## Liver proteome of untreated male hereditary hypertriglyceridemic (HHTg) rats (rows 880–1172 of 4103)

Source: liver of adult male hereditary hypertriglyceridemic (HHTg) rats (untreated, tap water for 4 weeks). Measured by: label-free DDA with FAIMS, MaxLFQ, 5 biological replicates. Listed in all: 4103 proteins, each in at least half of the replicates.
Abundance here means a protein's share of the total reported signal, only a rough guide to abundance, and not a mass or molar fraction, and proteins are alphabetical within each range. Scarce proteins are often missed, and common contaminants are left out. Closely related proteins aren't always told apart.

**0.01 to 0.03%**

| Gene | Description |
| --- | --- |
| A0A0G2JZC3 |  |
| A0A0G2K8W9 |  |
| Abcb7 | Iron-sulfur clusters transporter ABCB7, mitochondrial |
| Abce1 | ATP binding cassette subfamily E member 1 |
| Acad9 | Complex I assembly factor ACAD9, mitochondrial |
| Acot13 | Acyl-CoA thioesterase 13 |
| Acp1 | Low molecular weight phosphotyrosine protein phosphatase |
| Acp6 | Acid phosphatase 6, lysophosphatidic |
| Acsf2 | Medium-chain acyl-CoA ligase ACSF2, mitochondrial |
| Actr1b | Beta-centractin |
| Actr2 | Actin-related protein 2 |
| Ada | Adenosine deaminase |
| Adtrp | Androgen-dependent TFPI-regulating protein |
| Ahsa1 | Activator of 90 kDa heat shock protein ATPase homolog 1 |
| Ak3 | GTP:AMP phosphotransferase AK3, mitochondrial |
| Aldoa | Fructose-bisphosphate aldolase A |
| Anxa3 | Annexin A3 |
| Apcs | Serum amyloid P-component |
| Apeh | Acylamino-acid-releasing enzyme |
| Apob | Apolipoprotein B-100 |
| Arf5 | ADP-ribosylation factor 5 |
| Arl6ip5 | PRA1 family protein 3 |
| Arl8b | ADP-ribosylation factor-like protein 8B |
| Arpc2 | Actin-related protein 2/3 complex subunit 2 |
| As3mt | Arsenite methyltransferase |
| Atp2a2 | Sarcoplasmic/endoplasmic reticulum calcium ATPase 2 |
| B2m | Beta-2-microglobulin |
| Bcap31 |  |
| Bgn | Biglycan |
| Bola2 | BolA-like protein 2 |
| Bsg | Basigin |
| Capza2 | F-actin-capping protein subunit alpha-2 |
| Capzb | F-actin-capping protein subunit beta |
| Cars1 | Cysteine--tRNA ligase, cytoplasmic |
| Cbr4 | 3-oxoacyl-[acyl-carrier-protein] reductase |
| Cd47 | Leukocyte surface antigen CD47 |
| Cdc42 | Cell division control protein 42 homolog |
| Cdh17 | Cadherin-17 |
| Cds2 | Phosphatidate cytidylyltransferase 2 |
| Ces1c | Carboxylesterase 1C |
| Clic4 | Chloride intracellular channel protein 4 |
| Col6a1 | Collagen alpha-1(VI) chain |
| Col6a2 | Collagen type VI alpha 2 chain |
| Copz1 | Coatomer subunit zeta |
| Cp | Ceruloplasmin |
| Cpt1a | Carnitine O-palmitoyltransferase 1, liver isoform |
| Ctnnb1 | Catenin beta-1 |
| Cuta | Protein CutA |
| Cyp39a1 | Cytochrome P450, family 39, subfamily a, polypeptide 1 |
| Cyp3a18 | Cytochrome P450 3A18 |
| Cyp51a1 | Lanosterol 14-alpha demethylase |
| Dbnl | Drebrin-like protein |
| Ddc | Aromatic-L-amino-acid decarboxylase |
| Ddx39b | Spliceosome RNA helicase Ddx39b |
| Ddx5 | Probable ATP-dependent RNA helicase DDX5 |
| Dera | deoxyribose-phosphate aldolase |
| Dnpep | Aspartyl aminopeptidase |
| Dync1h1 | Cytoplasmic dynein 1 heavy chain 1 |
| Eif2s1 | Eukaryotic translation initiation factor 2 subunit 1 |
| Eif3g | Eukaryotic translation initiation factor 3 subunit G |
| Eif3h | Eukaryotic translation initiation factor 3 subunit H |
| Eif3m | Eukaryotic translation initiation factor 3 subunit M |
| Eif4e2 | Cholinergic receptor nicotinic gamma subunit |
| Eif4h | Eukaryotic translation initiation factor 4H |
| Eps8l2 | Epidermal growth factor receptor kinase substrate 8-like protein 2 |
| Erlin2 | Erlin-2 |
| Faah | Fatty-acid amide hydrolase 1 |
| Fabp5 | Fatty acid-binding protein 5 |
| Fkbp4 | Peptidyl-prolyl cis-trans isomerase FKBP4 |
| Flnb | Filamin B |
| Fn1 | Fibronectin |
| Frk | Tyrosine-protein kinase FRK |
| Fus | Fus RNA binding protein |
| Galk1 | Galactokinase |
| Gc | Vitamin D-binding protein |
| Gclm | Glutamate--cysteine ligase regulatory subunit |
| Gcn1 | Stalled ribosome sensor GCN1 |
| Gfus | GDP-L-fucose synthase |
| Ggct | gamma-glutamylcyclotransferase |
| Gjb1 | Gap junction beta-1 protein |
| Glrx5 | Glutaredoxin-related protein 5, mitochondrial |
| Gmfb | Glia maturation factor beta |
| Gnpnat1 |  |
| Gosr2 | Golgi SNAP receptor complex member 2 |
| Gys2 | Glycogen [starch] synthase, liver |
| Hars1 | Histidine--tRNA ligase, cytoplasmic |
| Hnrnpc | Heterogeneous nuclear ribonucleoprotein C |
| Hnrnpf | Heterogeneous nuclear ribonucleoprotein F |
| Hnrnph2 | Heterogeneous nuclear ribonucleoprotein H2 |
| Hnrnpl | Heterogeneous nuclear ribonucleoprotein L |
| Hnrnpm | Heterogeneous nuclear ribonucleoprotein M |
| Hrg | Histidine-rich glycoprotein |
| Hsd17b12 | Very-long-chain 3-oxoacyl-CoA reductase |
| Hsd17b8 | (3R)-3-hydroxyacyl-CoA dehydrogenase |
| Hspa4 | Heat shock 70 kDa protein 4 |
| Iba57 | Iron-sulfur cluster assembly factor IBA57, mitochondrial |
| Igh-1a | Ig gamma-2B chain C region |
| Irgm | Immunity-related GTPase family M protein |
| Itih4 | Inter-alpha-trypsin inhibitor heavy chain 4 |
| Iyd | Iodotyrosine deiodinase 1 |
| Lasp1 | LIM and SH3 domain protein 1 |
| Lrp1 | Prolow-density lipoprotein receptor-related protein 1 |
| Lrpprc | Leucine-rich PPR motif-containing protein, mitochondrial |
| Lta4h | Leukotriene A-4 hydrolase |
| Lypla1 | Acyl-protein thioesterase 1 |
| Matr3 | Matrin-3 |
| Mgst3 | Microsomal glutathione S-transferase 3 |
| Mlec | Malectin |
| Mlycd | Malonyl-CoA decarboxylase, mitochondrial |
| Mvp | Major vault protein |
| Myg1 | MYG1 exonuclease |
| Nans | N-acetylneuraminate-9-phosphate synthase |
| Naprt | Nicotinate phosphoribosyltransferase |
| Nars1 | Asparagine--tRNA ligase, cytoplasmic |
| Naxe | NAD(P)H-hydrate epimerase |
| Ncl | Nucleolin |
| Ndufs7 |  |
| Ndufv1 | NADH dehydrogenase [ubiquinone] flavoprotein 1, mitochondrial |
| Nfs1 | Cysteine desulfurase |
| Nherf1 | Na(+)/H(+) exchange regulatory cofactor NHE-RF1 |
| Nherf2 | Na(+)/H(+) exchange regulatory cofactor NHE-RF2 |
| Nme1 | Nucleoside diphosphate kinase A |
| Npm1 | Nucleophosmin |
| Ola1 | Obg-like ATPase 1 |
| P08932 | T-kininogen 2 |
| Pcif1 | Uncharacterized protein |
| Pdcd6ip | Programmed cell death 6-interacting protein |
| Phyhd1 | Phytanoyl-CoA dioxygenase domain-containing protein 1 |
| Pipox | Pipecolic acid oxidase |
| Plg | Plasminogen |
| Pnpo | Pyridoxine-5'-phosphate oxidase |
| Prkab1 | 5'-AMP-activated protein kinase subunit beta-1 |
| Prkag1 | 5'-AMP-activated protein kinase subunit gamma-1 |
| Prrc1 | Protein PRRC1 |
| Psap | Prosaposin |
| Psma3 | Proteasome subunit alpha type-3 |
| Psmb9 | Proteasome subunit beta type-9 |
| Psmc1 | 26S proteasome regulatory subunit 4 |
| Psmc6 | 26S proteasome regulatory subunit 10B |
| Psmd1 | 26S proteasome non-ATPase regulatory subunit 1 |
| Psmd14 |  |
| Psmd2 | 26S proteasome non-ATPase regulatory subunit 2 |
| Psmd4 |  |
| Psmd6 | 26S proteasome non-ATPase regulatory subunit 6 |
| Ptges2 | Prostaglandin E synthase 2 |
| Pyroxd2 | Pyridine nucleotide-disulfide oxidoreductase domain-containing protein 2 |
| Q63010 | Liver carboxylesterase B-1 |
| Rab14 | Ras-related protein Rab-14 |
| Rab1b | Ras-related protein Rab-1B |
| Rab2a | Ras-related protein Rab-2A |
| Rab7a | Ras-related protein Rab-7a |
| Reep5 | Receptor expression-enhancing protein 5 |
| Rmdn2 | Regulator of microtubule dynamics protein 2 |
| Rplp1 | Large ribosomal subunit protein P1 |
| Rps24 | Small ribosomal subunit protein eS24 |
| Rps27 | Small ribosomal subunit protein eS27 |
| Scfd1 | Sec1 family domain-containing protein 1 |
| Sec31a | Protein transport protein Sec31A |
| Set | Protein SET |
| Slc25a22 | Mitochondrial glutamate carrier 1 |
| Slc37a4 | Solute carrier family 37 member 4 |
| Slco1a4 | Solute carrier organic anion transporter family member 1A4 |
| Srsf5 | Serine/arginine-rich splicing factor 5 |
| Sult2a1 | Sulfotransferase 2A1 |
| Sult2a2 | Sulfotransferase 2A2 |
| Syncrip | Heterogeneous nuclear ribonucleoprotein Q |
| Tcea1 | Transcription elongation factor A protein 1 |
| Timm13 | Mitochondrial import inner membrane translocase subunit Tim13 |
| Tmbim6 | Bax inhibitor 1 |
| Tmco1 | Calcium load-activated calcium channel |
| Tmed5 | Transmembrane emp24 domain-containing protein 5 |
| Tmem256 | Transmembrane protein 256 |
| Tpm2 | Tropomyosin beta chain |
| Trmt1l | tRNA (guanine(27)-N(2))-dimethyltransferase |
| Tsn | Translin |
| Ttc36 | Tetratricopeptide repeat protein 36 |
| Tubb2a/Tubb2b | Tubulin beta-2A chain |
| Uba1 | Ubiquitin-like modifier-activating enzyme 1 |
| Ube2k | Ubiquitin-conjugating enzyme E2K |
| Ubl7 | Ubiquitin-like protein 7 |
| Ufl1 | E3 UFM1-protein ligase 1 |
| Unc45a | Protein unc-45 homolog A |
| Vps13d | Vacuolar protein sorting 13 homolog D |
| Vps29 | Vacuolar protein sorting-associated protein 29 |
| Vps35 | Vacuolar protein sorting-associated protein 35 |
| Wdr1 | WD repeat-containing protein 1 |

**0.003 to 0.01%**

| Gene | Protein |
| --- | --- |
| A0A0G2K8K0 |  |
| Abhd11 | sn-1-specific diacylglycerol lipase ABHD11 |
| Acss2 | Propionate--CoA ligase |
| Arpc5 | Actin-related protein 2/3 complex subunit 5 |
| Atic | Bifunctional purine biosynthesis protein ATIC |
| Atl2 | Atlastin GTPase 2 |
| Blmh | Bleomycin hydrolase |
| Btf3l4 | Transcription factor BTF3 |
| C4 | Complement C4 |
| Cald1 | Non-muscle caldesmon |
| Ccdc6 | Coiled-coil domain containing 6 |
| Chchd3 | Coiled-coil-helix-coiled-coil-helix domain containing 3 |
| Clta | Clathrin light chain A |
| Coasy | Bifunctional coenzyme A synthase |
| Copg1 | Coatomer subunit gamma-1 |
| Coro1b | Coronin-1B |
| Cpox | Oxygen-dependent coproporphyrinogen-III oxidase, mitochondrial |
| Ctnna1 | Catenin alpha-1 |
| Cyp1a2 | Cytochrome P450 1A2 |
| Cyp2d4 | Cytochrome P450 2D4 |
| Dad1 | Dolichyl-diphosphooligosaccharide--protein glycosyltransferase subunit DAD1 |
| Ddi2 |  |
| Dguok | Deoxyguanosine kinase |
| Dhcr24 | Delta(24)-sterol reductase |
| Dhrs7 | Dehydrogenase/reductase 7 |
| Dlat | Dihydrolipoyllysine-residue acetyltransferase component of pyruvate dehydrogenase complex, mitochondrial |
| Dnm2 | Dynamin-2 |
| Dusp3 | Dual specificity protein phosphatase |
| Ehd1 | EH domain-containing protein 1 |
| Eif3c | Eukaryotic translation initiation factor 3 subunit C |
| Eif3f | Eukaryotic translation initiation factor 3 subunit F |
| Eif3l | Eukaryotic translation initiation factor 3 subunit L |
| Ergic1 | Endoplasmic reticulum-Golgi intermediate compartment protein |
| Ero1a | ERO1-like protein alpha |
| Etf1 | Eukaryotic peptide chain release factor subunit 1 |
| Farsa | Phenylalanine--tRNA ligase alpha subunit |
| Farsb | Phenylalanine--tRNA ligase beta subunit |
| Fbl | rRNA 2'-O-methyltransferase fibrillarin |
| Gars1 | Glycine--tRNA ligase |
| Gbp2 | Guanylate-binding protein 2 |
| Gls | Glutaminase kidney isoform, mitochondrial |
| Gm2a | GM2 ganglioside activator |
| Gnb2 | Guanine nucleotide-binding protein G(I)/G(S)/G(T) subunit beta-2 |
| Hacd3 | Very-long-chain (3R)-3-hydroxyacyl-CoA dehydratase |
| Hebp1 | Heme-binding protein 1 |
| Hmgcs1 | Hydroxymethylglutaryl-CoA synthase, cytoplasmic |
| Hsdl2 | Hydroxysteroid dehydrogenase-like protein 2 |
| Iars2 | Isoleucine--tRNA ligase, mitochondrial |
| Idh3a | Isocitrate dehydrogenase [NAD] subunit alpha, mitochondrial |
| Ilvbl | 2-hydroxyacyl-CoA lyase 2 |
| Isoc2b | Isochorismatase domain containing 2b |
| Kpna4 | Importin subunit alpha |
| Kyat1 | Kynurenine--oxoglutarate transaminase 1 |
| Lct | Lactase/phlorizin hydrolase |
| Letm1 | Mitochondrial proton/calcium exchanger protein |
| Lpp | Lipoma-preferred partner homolog |
| Lrrc47 | Leucine rich repeat containing 47 |
| Map7d3 | MAP7 domain containing 3 |
| Mecr | Enoyl-[acyl-carrier-protein] reductase, mitochondrial |
| Mix23 | Protein MIX23 |
| Mri1 | Methylthioribose-1-phosphate isomerase |
| Mt-nd5 | NADH-ubiquinone oxidoreductase chain 5 |
| Mthfs | 5-formyltetrahydrofolate cyclo-ligase |
| Naxd | ATP-dependent (S)-NAD(P)H-hydrate dehydratase |
| Ndufb7 | NADH dehydrogenase [ubiquinone] 1 beta subcomplex subunit 7 |
| Ndufs5 | NADH dehydrogenase [ubiquinone] iron-sulfur protein 5 |
| Ndufs8 | NADH dehydrogenase [ubiquinone] iron-sulfur protein 8, mitochondrial |
| Nln | Neurolysin, mitochondrial |
| Nutf2 | Nuclear transport factor 2 |
| Paics | Bifunctional phosphoribosylaminoimidazole carboxylase/phosphoribosylaminoimidazole succinocarboxamide synthetase |
| Pam16 | Presequence translocase associated motor 16 |
| Pck2 | Phosphoenolpyruvate carboxykinase [GTP], mitochondrial |
| Pdlim1 | PDZ and LIM domain protein 1 |
| Pdxk | Pyridoxal kinase |
| Pgrmc2 | Membrane-associated progesterone receptor component 2 |
| Pkm | Pyruvate kinase PKM |
| Pmm2 | Phosphomannomutase |
| Prkaca | cAMP-dependent protein kinase catalytic subunit alpha |
| Psmb6 | Proteasome subunit beta type-6 |
| Psmc4 | 26S proteasome regulatory subunit 6B |
| Psmd7 | Proteasome 26S subunit, non-ATPase 7 |
| Ptpro | Protein-tyrosine-phosphatase |
| Pycr3 | Pyrroline-5-carboxylate reductase 3 |
| Ranbp2 | E3 SUMO-protein ligase RanBP2 |
| Rars1 | Arginine--tRNA ligase, cytoplasmic |
| Rbbp9 | Serine hydrolase RBBP9 |
| Rbks | Ribokinase |
| Rbp4 | Retinol-binding protein 4 |
| Rdh16 | Retinol dehydrogenase 16 |
| Sacm1l | Phosphatidylinositol-3-phosphatase SAC1 |
| Serpinc1 | Antithrombin-III |
| Sfxn3 | Sideroflexin-3 |
| Sigmar1 | Sigma non-opioid intracellular receptor 1 |
| Srsf3 | Serine/arginine-rich splicing factor 3 |
| Stbd1 | Starch-binding domain-containing protein 1 |
| Stoml2 | Stomatin-like protein 2, mitochondrial |
| Stt3b | Dolichyl-diphosphooligosaccharide--protein glycosyltransferase subunit STT3B |
| Surf1 | Surfeit locus protein 1 |
| Synj2bp | Synaptojanin-2-binding protein |
| Tagln2 | Transgelin-2 |
| Tfr2 | Transferrin receptor protein 2 |
| Tmpo | Lamina-associated polypeptide 2, isoform beta |
| Txndc5 | Thioredoxin domain-containing protein 5 |
| Txnl1 | Thioredoxin-like protein 1 |
| Ube2v1 | Ubiquitin conjugating enzyme E2 V1 |
| Vapb | Vesicle-associated membrane protein-associated protein B |
| Vars1 | Valine--tRNA ligase |